# LIMS2 (Uncharacterized protein) in Gallus gallus

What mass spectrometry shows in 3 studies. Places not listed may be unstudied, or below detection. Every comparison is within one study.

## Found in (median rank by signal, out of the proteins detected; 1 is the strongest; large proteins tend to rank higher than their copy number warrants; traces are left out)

• embryonic fibroblasts  rank 1500 of 2300 (1 study)

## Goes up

• chondrogenic micromass cultures from chicken embryonic limb bud chondroprogenitor cells; day 15 vs day 1 of chondrogenic culture: 2.1× (n=3)

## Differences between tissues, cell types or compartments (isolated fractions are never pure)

• Gallus gallus embryo cells; migrasomes (collagen) vs cell body: 1.4× higher (n=3)